## Proteins co-purifying with Myc-tagged Makorin 1 versus Myc-GFP in Drosophila S2R+ cells

Makorin 1 (Mkrn1) is a conserved protein with C3H-type zinc fingers and a RING E3 ubiquitin ligase domain. In the fly ovary it is needed for translation of oskar mRNA, which organises the posterior pole plasm. Myc-tagged Mkrn1 or Myc-tagged GFP was expressed in cultured Drosophila S2R+ cells and pulled down with an anti-Myc antibody to find proteins that associate with Mkrn1.

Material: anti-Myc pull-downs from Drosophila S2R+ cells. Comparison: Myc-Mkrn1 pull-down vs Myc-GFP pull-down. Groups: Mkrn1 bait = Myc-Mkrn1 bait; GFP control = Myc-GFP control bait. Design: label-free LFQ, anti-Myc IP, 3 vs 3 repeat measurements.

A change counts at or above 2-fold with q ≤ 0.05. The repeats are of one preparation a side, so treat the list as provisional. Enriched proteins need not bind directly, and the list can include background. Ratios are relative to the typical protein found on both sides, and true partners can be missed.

Of 304 proteins compared, 33 were enriched.

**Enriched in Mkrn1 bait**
Gene	Protein	Factor	Same direction in
CG5477	GH01011p	13x	3/3
AGO2	Protein argonaute-2	12x	3/3
qkr58E-1	GH05812p	11x	3/3
larp	La-related protein 1	11x	3/3
Imp	IGF-II mRNA-binding protein	7.5x	3/3
Atx2	Ataxin-2 homolog	7.3x	3/3
pAbp	Polyadenylate-binding protein	6.2x	3/3
Pep	Zinc finger protein on ecdysone puffs	5.9x	3/3
CG6701	CG6701, isoform B	5.4x	3/3
Fmr1	Fragile X messenger ribonucleoprotein 1 homolog	4.4x	3/3
lark	RNA-binding protein lark	4.3x	3/3
Hrb27C	Heterogeneous nuclear ribonucleoprotein 27C	4.3x	3/3
Hrb98DE	Heterogeneous nuclear ribonucleoprotein A1	4.1x	3/3
Fib	rRNA 2'-O-methyltransferase fibrillarin	3.5x	3/3
RpL10Ab	Large ribosomal subunit protein uL1	3x	3/3
mtgo	LD30602p	3x	3/3
alphaCOP	Coatomer subunit alpha	2.9x	3/3
RpL5	Large ribosomal subunit protein uL18	2.8x	3/3
Hsc70-3	Endoplasmic reticulum chaperone BiP	2.7x	3/3
eEF1gamma	Elongation factor 1-gamma	2.6x	3/3
nonA	Protein no-on-transient A	2.4x	3/3
RpL23A	FI01658p	2.3x	3/3
bel	ATP-dependent RNA helicase bel	2.3x	3/3
eIF3a	Eukaryotic translation initiation factor 3 subunit A	2.3x	3/3
eIF4G	Eukaryotic translation initiation factor 4G, isoform B	2.1x	3/3
zip	Zipper, isoform H	2.1x	3/3
RpL13	Large ribosomal subunit protein eL13	2.1x	3/3

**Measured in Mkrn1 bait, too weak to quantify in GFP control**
Gene	Name	Replicates detected
Mkrn1	RING-type E3 ubiquitin transferase	3/3
sqd	RNA-binding protein squid	3/3
CG4612	CG4612, isoform A	3/3
Larp4B	La-related protein Larp4B	3/3
yps	LD37574p	3/3
ena	Protein enabled	3/3

Most proteins enriched with Mkrn1 are RNA-binding proteins and translation factors, including poly(A)-binding protein, Imp, Ataxin-2, Fmr1, La-related proteins, Argonaute-2, Squid and eIF4G. Because the bait was overexpressed in a cell line rather than studied in ovaries, some of these associations may not occur in the ovary, and some may be indirect or bridged by RNA. The three replicates per condition are technical repeats, not independent biological samples.